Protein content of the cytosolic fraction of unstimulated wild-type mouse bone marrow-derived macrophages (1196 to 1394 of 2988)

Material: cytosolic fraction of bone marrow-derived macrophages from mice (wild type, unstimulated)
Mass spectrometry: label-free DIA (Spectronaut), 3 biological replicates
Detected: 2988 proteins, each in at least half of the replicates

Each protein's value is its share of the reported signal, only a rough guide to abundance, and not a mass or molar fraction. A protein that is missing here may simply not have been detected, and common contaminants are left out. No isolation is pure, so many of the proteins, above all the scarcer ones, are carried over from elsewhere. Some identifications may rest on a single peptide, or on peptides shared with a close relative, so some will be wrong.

| symbol | protein id | abundance (ppm) |
| --- | --- | --- |
| Uprt | B1AVZ0 | 59 |
| Tnfaip8l2 | Q9D8Y7 | 59 |
| Eps15 | P42567 | 59 |
| Cops7a | Q9CZ04 | 59 |
| Eogt | Q8BYW9 | 59 |
| Mob2 | Q8VI63 | 59 |
| Smap2 | Q7TN29 | 59 |
| Pin4 | Q9CWW6 | 59 |
| Rpl12 | P35979 | 58 |
| Dazap1 | Q9JII5 | 58 |
| Gys1 | Q9Z1E4 | 58 |
| Prpsap2 | Q8R574 | 58 |
| Otulin | Q3UCV8 | 58 |
| Qki | Q9QYS9 | 58 |
| Rpl14 | Q9CR57 | 58 |
| Nbeal2 | Q6ZQA0 | 58 |
| Nek9 | Q8K1R7 | 58 |
| Usp47 | Q8BY87 | 57 |
| Fto | Q8BGW1 | 57 |
| Faf1 | P54731 | 57 |
| Ubfd1 | Q78JW9 | 57 |
| Helb | Q6NVF4 | 57 |
| St7l | Q8K4P7 | 57 |
| Ttc1 | Q91Z38 | 57 |
| Inf2 | Q0GNC1 | 57 |
| Igbp1 | Q61249 | 57 |
| Sh3glb1 | Q9JK48 | 57 |
| Sart3 | Q9JLI8 | 57 |
| Stap1 | Q9JM90 | 57 |
| Oat | P29758 | 57 |
| Man2c1 | Q91W89 | 57 |
| Cul4a | Q3TCH7 | 56 |
| Creg1 | O88668 | 56 |
| Eif4g1 | Q6NZJ6 | 56 |
| Phpt1 | Q9DAK9 | 56 |
| Rtn4 | Q99P72 | 56 |
| Gamt | O35969 | 56 |
| Plch1 | Q4KWH5 | 56 |
| Atp5f1b | P56480 | 56 |
| Pycr3 | Q9DCC4 | 55 |
| Denr | Q9CQJ6 | 55 |
| Dr1 | Q91WV0 | 55 |
| Pank2 | Q7M753 | 55 |
| Rps27 | Q6ZWU9 | 55 |
| Tax1bp3 | Q9DBG9 | 55 |
| Rab6a | P35279 | 55 |
| Ubl4a | P21126 | 55 |
| Chmp1a | Q921W0 | 54 |
| Hmgn5 | Q9JL35 | 54 |
| Trmt1 | Q3TX08 | 54 |
| Cdc123 | Q8CII2 | 54 |
| Brcc3 | P46737 | 54 |
| Kcnab2 | P62482 | 54 |
| Znrd2 | P56873 | 54 |
| Wdr4 | Q9EP82 | 54 |
| Psmg3 | Q9CZH3 | 54 |
| Lgmn | O89017 | 54 |
| Rnaseh2b | Q80ZV0 | 54 |
| Dcaf5 | Q80T85 | 54 |
| Ap2b1 | Q9DBG3 | 54 |
| Snrpg | P62309 | 54 |
| Aldh1l1 | Q8R0Y6 | 53 |
| Zfp36 | P22893 | 53 |
| Ptpn11 | P35235 | 53 |
| Snx17 | Q8BVL3 | 53 |
| Papola | Q61183 | 53 |
| Coro2a | Q8C0P5 | 53 |
| Fnbp1 | Q80TY0 | 53 |
| Gtf2b | P62915 | 53 |
| Ciao2a | Q9DCL2 | 53 |
| Cad | B2RQC6 | 53 |
| Unc119b | Q8C4B4 | 53 |
| Nln | Q91YP2 | 53 |
| Ap3b1 | Q9Z1T1 | 53 |
| Lsm2 | O35900 | 52 |
| Pfkfb4 | Q6DTY7 | 52 |
| Aif1 | O70200 | 52 |
| Supt5h | O55201 | 52 |
| Ppp6r1 | Q7TSI3 | 52 |
| Polr2h | Q923G2 | 52 |
| Ncl | P09405 | 52 |
| Ldah | Q8BVA5 | 52 |
| Rps12 | P63323 | 52 |
| Csnk2a1 | Q60737 | 52 |
| Pole4 | Q9CQ36 | 52 |
| Inpp5d | Q9ES52 | 52 |
| Bccip | Q9CWI3 | 52 |
| Trip13 | Q3UA06 | 52 |
| Pmvk | Q9D1G2 | 52 |
| Cryz | P47199 | 52 |
| Ppp2r5a | Q6PD03 | 52 |
| Szrd1 | Q6NXN1 | 51 |
| Snx4 | Q91YJ2 | 51 |
| Rpl4 | Q9D8E6 | 51 |
| Mlkl | Q9D2Y4 | 51 |
| Txndc9 | Q9CQ79 | 51 |
| Tprg1l | Q9DBS2 | 51 |
| Ptrhd1 | D3Z4S3 | 51 |
| Dock3 | Q8CIQ7 | 51 |
| Fabp3 | P11404 | 51 |
| Ppme1 | Q8BVQ5 | 51 |
| Rpl15 | Q9CZM2 | 51 |
| Gins3 | Q9CY94 | 51 |
| Trmt5 | Q9D0C4 | 50 |
| Hexb | P20060 | 50 |
| Dohh | Q99LN9 | 50 |
| Araf | P04627 | 50 |
| Rbbp9 | O88851 | 50 |
| Ppib | P24369 | 50 |
| Rigi | Q6Q899 | 50 |
| Cybb | Q61093 | 50 |
| Gabarap | Q9DCD6 | 50 |
| Psme3 | P61290 | 50 |
| Ehbp1l1 | Q99MS7 | 50 |
| Sumo1 | P63166 | 49 |
| Ubr2 | Q6WKZ8 | 49 |
| Atp5f1a | Q03265 | 49 |
| Mcmbp | Q8R3C0 | 49 |
| Irgm1 | Q60766 | 49 |
| Ube2z | Q3UE37 | 49 |
| Cul2 | Q9D4H8 | 49 |
| Pa2g4 | P50580 | 49 |
| Lsm14a | Q8K2F8 | 49 |
| Srsf2 | Q62093 | 49 |
| Sash1 | P59808 | 49 |
| Ssna1 | Q9JJ94 | 49 |
| Abhd14b | Q8VCR7 | 49 |
| Oga | Q9EQQ9 | 49 |
| Osbpl9 | A2A8Z1 | 49 |
| Gabarapl1 | Q8R3R8 | 49 |
| Erp44 | Q9D1Q6 | 49 |
| H6pd | Q8CFX1 | 49 |
| Pdlim5 | Q8CI51 | 49 |
| Tollip | Q9QZ06 | 49 |
| Atxn10 | P28658 | 49 |
| Guk1 | Q64520 | 49 |
| Rnaseh2a | Q9CWY8 | 48 |
| Add1 | Q9QYC0 | 48 |
| Sdcbp | O08992 | 48 |
| Uap1 | Q91YN5 | 48 |
| Hirip3 | Q8BLH7 | 48 |
| Thumpd3 | P97770 | 48 |
| Get4 | Q9D1H7 | 48 |
| Eif4g2 | Q62448 | 48 |
| Actr10 | Q9QZB7 | 48 |
| Pctp | P53808 | 48 |
| Sec16a | E9QAT4 | 48 |
| Npm1 | Q61937 | 48 |
| Chkb | O55229 | 48 |
| Sec23ip | Q6NZC7 | 47 |
| Anxa11 | P97384 | 47 |
| Slc16a3 | P57787 | 47 |
| Gga1 | Q8R0H9 | 47 |
| Ccdc25 | Q78PG9 | 47 |
| Czib | Q8BHG2 | 47 |
| Arpin | Q9D0A3 | 47 |
| Eif3m | Q99JX4 | 47 |
| Ctbp2 | P56546 | 47 |
| Ap2s1 | P62743 | 47 |
| Nup93 | Q8BJ71 | 47 |
| Smyd5 | Q3TYX3 | 47 |
| Mapk9 | Q9WTU6 | 46 |
| Cwc15 | Q9JHS9 | 46 |
| Cd68 | P31996 | 46 |
| Pdcd6 | P12815 | 46 |
| Rpl10 | Q6ZWV3 | 46 |
| Anxa6 | P14824 | 46 |
| Septin2 | P42208 | 46 |
| Ercc6l | Q8BHK9 | 46 |
| Rnaseh2c | Q9CQ18 | 46 |
| Galt | Q03249 | 46 |
| Arfip1 | G5E8V9 | 46 |
| Crot | Q9DC50 | 46 |
| Snap29 | Q9ERB0 | 46 |
| Chst2 | Q80WV3 | 46 |
| Atp1b3 | P97370 | 46 |
| Ubqln4 | Q99NB8 | 46 |
| Scpep1 | Q920A5 | 46 |
| Ripk1 | Q60855 | 46 |
| Limd2 | Q8BGB5 | 45 |
| Psmd10 | Q9Z2X2 | 45 |
| Dis3l2 | Q8CI75 | 45 |
| Ube2t | Q9CQ37 | 45 |
| Ldhb | P16125 | 45 |
| Lbh | Q9CX60 | 45 |
| Lage3 | Q9CR70 | 45 |
| Ybx3 | Q9JKB3 | 45 |
| Pip4k2a | O70172 | 45 |
| Qtrt1 | Q9JMA2 | 45 |
| Bcl10 | Q9Z0H7 | 45 |
| Mdp1 | Q9D967 | 45 |
| Chmp2b | Q8BJF9 | 45 |
| Rps24 | P62849 | 45 |
| D1Pas1/Ddx3x | P16381 | 45 |
| Npepl1 | Q6NSR8 | 45 |
| Prkx | Q922R0 | 44 |
| Drap1 | Q9D6N5 | 44 |
| Nme3 | Q9WV85 | 44 |
| Il16 | O54824 | 44 |